Rattus norvegicus Rho guanine nucleotide exchange factor 10-like protein (Arhgef10l)

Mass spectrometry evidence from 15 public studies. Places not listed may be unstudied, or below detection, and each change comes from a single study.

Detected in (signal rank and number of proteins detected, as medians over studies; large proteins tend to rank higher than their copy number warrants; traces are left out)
- submandibular gland: rank 2000 of 4700 (1 study)
- hippocampus: rank 2900 of 8500 (2 studies, 310 to 5600)
- heart left ventricle: rank 1900 of 3300 (1 study)
- neurointermediate lobe of pituitary: rank 3200 of 7400 (2 studies, 2600 to 3700)
- kidney: rank 3700 of 7600 (2 studies, 3300 to 4100)
- heart: rank 3400 of 6500 (2 studies, 3200 to 3700)
- liver: rank 2800 of 4100 (3 studies, 1100 to 4300)
- left ventricle: rank 3400 of 5400 (1 study)
- cerebellum molecular layer: rank 3300 of 5100 (1 study)
- right ventricle: rank 3400 of 5300 (1 study)
- right atrium: rank 3600 of 5700 (1 study)
- left atrium: rank 3700 of 5600 (1 study)
- glomerulus: rank 4100 of 6200 (1 study)

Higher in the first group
- membrane-enriched fraction of rat L6 myoblast cell line differentiated into myotubes; 3 days of differentiation vs undifferentiated myoblasts: 1.5x (n=3)
- membrane-enriched fraction of rat L6 myoblast cell line differentiated into myotubes; 7-day myotubes vs undifferentiated myoblasts: 2x (n=3)